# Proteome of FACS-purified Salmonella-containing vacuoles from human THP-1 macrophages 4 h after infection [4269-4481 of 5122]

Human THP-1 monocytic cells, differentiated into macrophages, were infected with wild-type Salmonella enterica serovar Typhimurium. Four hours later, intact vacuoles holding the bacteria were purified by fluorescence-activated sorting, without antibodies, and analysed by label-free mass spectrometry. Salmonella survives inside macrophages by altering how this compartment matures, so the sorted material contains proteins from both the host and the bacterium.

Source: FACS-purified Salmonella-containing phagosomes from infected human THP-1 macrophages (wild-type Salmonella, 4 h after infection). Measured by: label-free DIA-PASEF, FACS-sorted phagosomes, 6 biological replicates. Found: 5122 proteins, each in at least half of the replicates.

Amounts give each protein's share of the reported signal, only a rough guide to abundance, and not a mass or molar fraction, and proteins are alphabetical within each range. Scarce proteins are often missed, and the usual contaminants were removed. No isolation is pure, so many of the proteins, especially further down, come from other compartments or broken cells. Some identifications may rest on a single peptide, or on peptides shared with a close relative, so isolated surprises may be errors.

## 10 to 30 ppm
symbol,protein_name,organism,known_location
ABHD2,Monoacylglycerol lipase ABHD2,Homo sapiens,cell projection and cilium
ACP6,Lysophosphatidic acid phosphatase type 6,Homo sapiens,mitochondrion
B4GALT4,"Beta-1,4-galactosyltransferase 4",Homo sapiens,Golgi and secreted
bepA,Beta-barrel assembly-enhancing protease,Salmonella enterica,
CAMK2A,Calcium/calmodulin-dependent protein kinase type II subunit alpha,Homo sapiens,synapse and postsynaptic density
cbiF,Cobalt-precorrin-4 C(11)-methyltransferase,Salmonella enterica,
CEP120,Centrosomal protein of 120 kDa,Homo sapiens,cytoplasm and cytoskeleton
CERS5,Ceramide synthase 5,Homo sapiens,endoplasmic reticulum
CHDH,"Choline dehydrogenase, mitochondrial",Homo sapiens,mitochondrion
CMAS,N-acylneuraminate cytidylyltransferase,Homo sapiens,nucleus
CNOT11,CCR4-NOT transcription complex subunit 11,Homo sapiens,cytoplasm and nucleus
CXorf38,Uncharacterized protein CXorf38,Homo sapiens,
DGKZ,Diacylglycerol kinase zeta,Homo sapiens,nucleus and cytoplasm
DHX35,Probable ATP-dependent RNA helicase DHX35,Homo sapiens,
DHX36,ATP-dependent DNA/RNA helicase DHX36,Homo sapiens,nucleus and cytoplasm
DNAJB1,DnaJ homolog subfamily B member 1,Homo sapiens,cytoplasm and nucleus
ECPAS,Proteasome adapter and scaffold protein ECM29,Homo sapiens,endoplasmic reticulum and endosome
EIF3K,Eukaryotic translation initiation factor 3 subunit K,Homo sapiens,nucleus and cytoplasm
ELAVL1,ELAV-like protein 1,Homo sapiens,cytoplasm and nucleus
fadA,3-ketoacyl-CoA thiolase,Salmonella enterica,
feoB,Ferrous iron transport protein B,Salmonella enterica,
GFPT1,Glutamine--fructose-6-phosphate aminotransferase [isomerizing] 1,Homo sapiens,
glpX,"Fructose-1,6-bisphosphatase",Salmonella enterica,
HNRNPDL,Heterogeneous nuclear ribonucleoprotein D-like,Homo sapiens,nucleus and cytoplasm
HTT,Huntingtin,Homo sapiens,cytoplasm and nucleus
hyaB2,Uptake hydrogenase-1 large subunit,Salmonella enterica,
hybC,Hydrogenase-2 large subunit,Salmonella enterica,
ilvD,Dihydroxy-acid dehydratase,Salmonella enterica,
IPO8,Importin-8,Homo sapiens,cytoplasm and nucleus
LIPT2,"Octanoyl-[acyl-carrier-protein]:protein N-octanoyltransferase LIPT2, mitochondrial",Homo sapiens,mitochondrion
lrhA,NADH dehydrogenase operon transcriptional regulator,Salmonella enterica,
MCM3,DNA replication licensing factor MCM3,Homo sapiens,nucleus and chromosome
MEGF8,Multiple epidermal growth factor-like domains protein 8,Homo sapiens,membrane
menB,"1,4-dihydroxy-2-naphthoyl-CoA synthase",Salmonella enterica,
metB,Cystathionine gamma-synthase,Salmonella enterica,
METTL13,eEF1A lysine and N-terminal methyltransferase,Homo sapiens,cytoplasm and nucleus
NEU2,Sialidase-2,Homo sapiens,cytoplasm and cytosol
NMNAT1,Nicotinamide/nicotinic acid mononucleotide adenylyltransferase 1,Homo sapiens,nucleus
nuoH,NADH-quinone oxidoreductase subunit H,Salmonella enterica,
PDK3,"[Pyruvate dehydrogenase (acetyl-transferring)] kinase isozyme 3, mitochondrial",Homo sapiens,mitochondrion
POLDIP3,Polymerase delta-interacting protein 3,Homo sapiens,nucleus and cytoplasm
PRSS12,Neurotrypsin,Homo sapiens,secreted
PTPN23,Tyrosine-protein phosphatase non-receptor type 23,Homo sapiens,nucleus and cytoplasm
RAP1GDS1,Rap1 GTPase-GDP dissociation stimulator 1,Homo sapiens,cytoplasm and cytosol
RGP1,RAB6A-GEF complex partner protein 2,Homo sapiens,cytoplasm and cytosol
rlpB,LPS-assembly lipoprotein LptE,Salmonella enterica,
rpsV,Stationary-phase-induced ribosome-associated protein,Salmonella enterica,
RRP1B,Ribosomal RNA processing protein 1 homolog B,Homo sapiens,nucleus and nucleolus
rseB,Sigma-E factor regulatory protein RseB,Salmonella enterica,
SEC23IP,SEC23-interacting protein,Homo sapiens,cytoplasmic vesicle and copii-coated vesicle membrane
secD,Protein translocase subunit SecD,Salmonella enterica,
SFT2D3,Vesicle transport protein SFT2C,Homo sapiens,membrane
SH3BP1,SH3 domain-binding protein 1,Homo sapiens,cell projection and cell junction
SH3GLB1,Endophilin-B1,Homo sapiens,cytoplasm and Golgi
sixA,Phosphohistidine phosphatase,Salmonella enterica,
SL1344_1488,Glycogen debranching protein,Salmonella enterica,
SL1344_1554,2-oxoadipate dioxygenase/decarboxylase,Salmonella enterica,
SL1344_2309,Hypothetical transketolase C-terminal section,Salmonella enterica,
SL1344_2373,Hypothetical decarboxylase,Salmonella enterica,
SLC25A30,Kidney mitochondrial carrier protein 1,Homo sapiens,mitochondrion
SNX13,Sorting nexin-13,Homo sapiens,early endosome membrane
SNX8,Sorting nexin-8,Homo sapiens,early endosome membrane
STK38L,Serine/threonine-protein kinase 38-like,Homo sapiens,cytoplasm and cytoskeleton
TAFAZZIN,Tafazzin,Homo sapiens,mitochondrion and cytoplasm
TBC1D10B,TBC1 domain family member 10B,Homo sapiens,cytoplasm and cell membrane
TBC1D15,TBC1 domain family member 15,Homo sapiens,cytoplasm
TCERG1,Transcription elongation regulator 1,Homo sapiens,nucleus
TMEM138,Transmembrane protein 138,Homo sapiens,vacuole and cell projection
treZ,Malto-oligosyltrehalose trehalohydrolase,Salmonella enterica,
TRIQK,Triple QxxK/R motif-containing protein,Homo sapiens,endoplasmic reticulum
trpD,Anthranilate phosphoribosyltransferase,Salmonella enterica,
TTC1,Tetratricopeptide repeat protein 1,Homo sapiens,
UBTF,Nucleolar transcription factor 1,Homo sapiens,nucleus and nucleolus
UQCC3,Ubiquinol-cytochrome-c reductase complex assembly factor 3,Homo sapiens,mitochondrion
URB1,Nucleolar pre-ribosomal-associated protein 1,Homo sapiens,nucleus and nucleolus
VAMP4,Vesicle-associated membrane protein 4,Homo sapiens,Golgi
VAT1L,Synaptic vesicle membrane protein VAT-1 homolog-like,Homo sapiens,
WDR75,WD repeat-containing protein 75,Homo sapiens,nucleus and nucleolus
wzzE,ECA polysaccharide chain length modulation protein,Salmonella enterica,
ybdR,Glutathione-dependent formaldehyde dehydrogenase,Salmonella enterica,
yceH,UPF0502 protein YceH,Salmonella enterica,
yecA,YecA family protein,Salmonella enterica,
yggL,DUF469 domain-containing protein,Salmonella enterica,
yggX,Probable Fe(2+)-trafficking protein,Salmonella enterica,
yijP,Hypothetical membrane protein,Salmonella enterica,
yrbI,3-deoxy-D-manno-octulosonate 8-phosphate phosphatase KdsC,Salmonella enterica,
YRDC,Threonylcarbamoyl-AMP synthase,Homo sapiens,cytoplasm and mitochondrion

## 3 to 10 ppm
gene,name,organism,known_location
ABCC5,ATP-binding cassette sub-family C member 5,Homo sapiens,basolateral cell membrane and Golgi
ADSL,Adenylosuccinate lyase,Homo sapiens,
AGO2,Protein argonaute-2,Homo sapiens,cytoplasm and p-body
AGRN,Agrin,Homo sapiens,secreted and extracellular space
AKAP13,A-kinase anchor protein 13,Homo sapiens,cytoplasm and cytosol
ALKBH1,Nucleic acid dioxygenase ALKBH1,Homo sapiens,nucleus and mitochondrion
APOBEC3C,DNA dC->dU-editing enzyme APOBEC-3C,Homo sapiens,nucleus and cytoplasm
ARAP1,"Arf-GAP with Rho-GAP domain, ANK repeat and PH domain-containing protein 1",Homo sapiens,cytoplasm and Golgi
ARL6IP6,ADP-ribosylation factor-like protein 6-interacting protein 6,Homo sapiens,nucleus
ARMC8,Armadillo repeat-containing protein 8,Homo sapiens,nucleus and cytoplasm
aroG,Phospho-2-dehydro-3-deoxyheptonate aldolase,Salmonella enterica,
ARPC1A,Actin-related protein 2/3 complex subunit 1A,Homo sapiens,cytoplasm and cytoskeleton
ASCC2,Activating signal cointegrator 1 complex subunit 2,Homo sapiens,nucleus
astD,N-succinylglutamate 5-semialdehyde dehydrogenase,Salmonella enterica,
ATG3,Ubiquitin-like-conjugating enzyme ATG3,Homo sapiens,cytoplasm
BCAS2,Pre-mRNA-splicing factor SPF27,Homo sapiens,nucleus and nucleolus
BTN1A1,Butyrophilin subfamily 1 member A1,Homo sapiens,membrane and secreted
CCAR1,Cell division cycle and apoptosis regulator protein 1,Homo sapiens,cytoplasm and perinuclear region
CCAR2,Cell cycle and apoptosis regulator protein 2,Homo sapiens,nucleus and cytoplasm
CDK9,Cyclin-dependent kinase 9,Homo sapiens,nucleus and cytoplasm
CNDP2,Cytosolic non-specific dipeptidase,Homo sapiens,cytoplasm
CPM,Carboxypeptidase M,Homo sapiens,cell membrane
CST1,Cystatin-SN,Homo sapiens,secreted
CTBS,Di-N-acetylchitobiase,Homo sapiens,lysosome
cysG,Siroheme synthase,Salmonella enterica,
DDX19A,ATP-dependent RNA helicase DDX19A,Homo sapiens,cytoplasm and nucleus
DERA,Deoxyribose-phosphate aldolase,Homo sapiens,cytoplasm and cytoplasmic granule
DOCK4,Dedicator of cytokinesis protein 4,Homo sapiens,cell membrane and cell projection
EBAG9,Receptor-binding cancer antigen expressed on SiSo cells,Homo sapiens,Golgi
EIF4E2,Eukaryotic translation initiation factor 4E type 2,Homo sapiens,cytoplasm and p-body
EPN2,Epsin-2,Homo sapiens,cytoplasm and cytoplasmic vesicle
exc,Surface exclusion protein,Salmonella enterica,
EXOSC4,Exosome complex component RRP41,Homo sapiens,cytoplasm and nucleus
FIP1L1,Pre-mRNA 3'-end-processing factor FIP1,Homo sapiens,nucleus
GABARAPL2,Gamma-aminobutyric acid receptor-associated protein-like 2,Homo sapiens,cytoplasmic vesicle and autophagosome
GAPVD1,GTPase-activating protein and VPS9 domain-containing protein 1,Homo sapiens,membrane and endosome
garRb,2-hydroxy-3-oxopropionate reductase,Salmonella enterica,
gltK,Glutamate/aspartate ABC transporter permease GltK,Salmonella enterica,
GNA15,Guanine nucleotide-binding protein subunit alpha-15,Homo sapiens,
GNB3,Guanine nucleotide-binding protein G(I)/G(S)/G(T) subunit beta-3,Homo sapiens,
GPS1,COP9 signalosome complex subunit 1,Homo sapiens,cytoplasm and nucleus
GTPBP1,GTP-binding protein 1,Homo sapiens,cytoplasm
HGSNAT,Heparan-alpha-glucosaminide N-acetyltransferase,Homo sapiens,lysosome
HSPBP1,Hsp70-binding protein 1,Homo sapiens,
IL3RA,Interleukin-3 receptor subunit alpha,Homo sapiens,cell membrane
KDELR3,ER lumen protein-retaining receptor 3,Homo sapiens,endoplasmic reticulum and Golgi
LIMK1,LIM domain kinase 1,Homo sapiens,cytoplasm and nucleus
LLPH,Protein LLP homolog,Homo sapiens,nucleus and nucleolus
MANBA,Beta-mannosidase,Homo sapiens,lysosome
metH,Methionine synthase,Salmonella enterica,
MON2,Protein MON2 homolog,Homo sapiens,early endosome membrane
mtlD,Mannitol-1-phosphate 5-dehydrogenase,Salmonella enterica,
MTMR14,"Phosphatidylinositol-3,5-bisphosphate 3-phosphatase MTMR14",Homo sapiens,cytoplasm
NCBP1,Nuclear cap-binding protein subunit 1,Homo sapiens,nucleus and cytoplasm
ndh,NAD(P)/FAD-dependent oxidoreductase,Salmonella enterica,
NOL11,Nucleolar protein 11,Homo sapiens,nucleus and nucleolus
nupC,Nucleoside permease,Salmonella enterica,
OTUB1,Ubiquitin thioesterase OTUB1,Homo sapiens,cytoplasm
PANX1,Pannexin-1,Homo sapiens,cell membrane and endoplasmic reticulum
PARP12,Protein mono-ADP-ribosyltransferase PARP12,Homo sapiens,nucleus and Golgi
PDS5B,Sister chromatid cohesion protein PDS5 homolog B,Homo sapiens,nucleus
pepP,Proline aminopeptidase II,Salmonella enterica,
PIK3C2A,Phosphatidylinositol 4-phosphate 3-kinase C2 domain-containing subunit alpha,Homo sapiens,cell membrane and cytoplasmic vesicle
PLXNB1,Plexin-B1,Homo sapiens,cell membrane and secreted
PMS2P11,Putative postmeiotic segregation increased 2-like protein 11,Homo sapiens,
POGLUT3,Protein O-glucosyltransferase 3,Homo sapiens,endoplasmic reticulum
POLR1D,DNA-directed RNA polymerases I and III subunit RPAC2,Homo sapiens,nucleus and nucleolus
prlA,Protein translocase subunit SecY,Salmonella enterica,
PRMT1,Protein arginine N-methyltransferase 1,Homo sapiens,nucleus and nucleoplasm
PRPF4,U4/U6 small nuclear ribonucleoprotein Prp4,Homo sapiens,nucleus
PSMB8,Proteasome subunit beta type-8,Homo sapiens,cytoplasm and nucleus
PSME3,Proteasome activator complex subunit 3,Homo sapiens,nucleus and cytoplasm
pyrF,Orotidine 5'-phosphate decarboxylase,Salmonella enterica,
RANBP1,Ran-specific GTPase-activating protein,Homo sapiens,
RAP2A,Ras-related protein Rap-2a,Homo sapiens,midbody and cell projection
RBM15,RNA-binding protein 15,Homo sapiens,nucleus and nucleoplasm
rcsB,Transcriptional regulatory protein RcsB,Salmonella enterica,
RDX,Radixin,Homo sapiens,cell membrane and cytoplasm
RNLS,Renalase,Homo sapiens,secreted
RPF2,Ribosome production factor 2 homolog,Homo sapiens,nucleus and nucleolus
RPUSD4,"Pseudouridylate synthase RPUSD4, mitochondrial",Homo sapiens,mitochondrion and nucleus
SELENON,Selenoprotein N,Homo sapiens,endoplasmic reticulum
SEPTIN8,Septin-8,Homo sapiens,cytoplasm and cytoskeleton
SFSWAP,"Splicing factor, suppressor of white-apricot homolog",Homo sapiens,nucleus
SHOC2,Leucine-rich repeat protein SHOC-2,Homo sapiens,cytoplasm and nucleus
SL1344_2310,Transketolase,Salmonella enterica,
SL1344_P3_0006,Uncharacterized protein,Salmonella enterica,
SLC20A2,Sodium-dependent phosphate transporter 2,Homo sapiens,cell membrane and apical cell membrane
SLC36A1,Proton-coupled amino acid transporter 1,Homo sapiens,cell membrane and apical cell membrane
SLC9A1,Sodium/hydrogen exchanger 1,Homo sapiens,cell membrane and basolateral cell membrane
SMPD2,Sphingomyelin phosphodiesterase 2,Homo sapiens,cell membrane
SNX6,Sorting nexin-6,Homo sapiens,early endosome and early endosome membrane
SPECC1L,Cytospin-A,Homo sapiens,cytoplasm and cytoskeleton
srcA,CesT family type III secretion system chaperone,Salmonella enterica,
ssaC,Type 3 secretion system secretin,Salmonella enterica,
ssaN,protein-secreting ATPase,Salmonella enterica,
ST3GAL5,"Lactosylceramide alpha-2,3-sialyltransferase",Homo sapiens,Golgi
STARD7,"StAR-related lipid transfer protein 7, mitochondrial",Homo sapiens,mitochondrion
STAT2,Signal transducer and activator of transcription 2,Homo sapiens,cytoplasm and nucleus
SYMPK,Symplekin,Homo sapiens,cytoplasm and cytoskeleton
TAOK2,Serine/threonine-protein kinase TAO2,Homo sapiens,cytoplasmic vesicle membrane and cytoplasm
TBK1,Serine/threonine-protein kinase TBK1,Homo sapiens,cytoplasm
thyA,Thymidylate synthase,Salmonella enterica,
TMEM164,Transmembrane protein 164,Homo sapiens,membrane
TREM2,Triggering receptor expressed on myeloid cells 2,Homo sapiens,cell membrane and secreted
TRMT61B,"tRNA (adenine(58)-N(1))-methyltransferase, mitochondrial",Homo sapiens,mitochondrion
TSPAN31,Tetraspanin-31,Homo sapiens,membrane
TUT7,Terminal uridylyltransferase 7,Homo sapiens,cytoplasm
TXNDC11,Thioredoxin domain-containing protein 11,Homo sapiens,endoplasmic reticulum
UBR4,E3 ubiquitin-protein ligase UBR4,Homo sapiens,cytoplasm and cytoskeleton
USP10,Ubiquitin carboxyl-terminal hydrolase 10,Homo sapiens,cytoplasm and nucleus
USP5,Ubiquitin carboxyl-terminal hydrolase 5,Homo sapiens,cytoplasm and stress granule
VPS25,Vacuolar protein-sorting-associated protein 25,Homo sapiens,cytoplasm and endosome membrane
XPO5,Exportin-5,Homo sapiens,nucleus and cytoplasm
yadR,Iron-sulfur cluster insertion protein ErpA,Salmonella enterica,
ybeL,Zinc ribbon-containing protein,Salmonella enterica,
ybiT,ABC transporter ATP-binding protein,Salmonella enterica,
yfcE,Phosphoesterase,Salmonella enterica,
yggT,Integral membrane protein,Salmonella enterica,
yhhX,Hypothetical oxidoreductase,Salmonella enterica,
yhjG,AsmA family protein,Salmonella enterica,
yhjN,Cyclic di-GMP-binding protein,Salmonella enterica,
yigC,3-octaprenyl-4-hydroxybenzoate carboxy-lyase,Salmonella enterica,
yiiD,GNAT family N-acetyltransferase,Salmonella enterica,
yqgE,UPF0301 protein YqgE,Salmonella enterica,
yraM,Penicillin-binding protein activator LpoA,Salmonella enterica,